Title: Glycine max GLYMA_10G261200 Plant basic secretory protein (BSP) family protein

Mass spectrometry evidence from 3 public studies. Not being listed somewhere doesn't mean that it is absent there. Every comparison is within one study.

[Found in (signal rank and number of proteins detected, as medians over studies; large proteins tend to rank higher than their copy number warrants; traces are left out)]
  leaf [#230 of 1800 (3 studies, 120 to 580)]
  leaf (Glycine max with Tetranychus urticae) [#160 of 840 (1 study)]

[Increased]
  low phosphate vs high phosphate — first trifoliate leaves of soybean (Williams 82) seedlings grown hydroponically — 2.3× (n=3)